Cdc16 (Cell division cycle 16) in Drosophila melanogaster

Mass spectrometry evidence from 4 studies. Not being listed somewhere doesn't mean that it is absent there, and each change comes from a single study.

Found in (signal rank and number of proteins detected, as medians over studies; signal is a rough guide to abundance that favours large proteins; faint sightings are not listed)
• testis	no. 2600 of 5700 (1 study)
• prepupa	no. 3200 of 6900 (1 study)
• S2R+ cells	no. 2800 of 4200 (1 study)

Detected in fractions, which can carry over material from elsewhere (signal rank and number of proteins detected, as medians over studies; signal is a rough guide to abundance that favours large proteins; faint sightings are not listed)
• embryo, nucleus	no. 950 of 3600 (1 study)